Title: Aspergillus fumigatus Vacuolar protease A (pep2)

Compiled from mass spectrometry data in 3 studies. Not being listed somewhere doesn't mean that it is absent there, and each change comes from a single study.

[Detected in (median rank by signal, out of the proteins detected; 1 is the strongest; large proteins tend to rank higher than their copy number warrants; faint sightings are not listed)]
- mycelium [no. 130 of 1400 (2 studies, 31 to 230)]

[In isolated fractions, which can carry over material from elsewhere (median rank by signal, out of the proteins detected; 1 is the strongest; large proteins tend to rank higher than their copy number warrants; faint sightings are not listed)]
- conidia, cell surface [no. 23 of 230 (1 study)]

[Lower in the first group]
- conidia of Aspergillus fumigatus, surface proteins released by trypsin shaving; swollen conidia (4 h) vs resting conidia: 3.3× (n=3)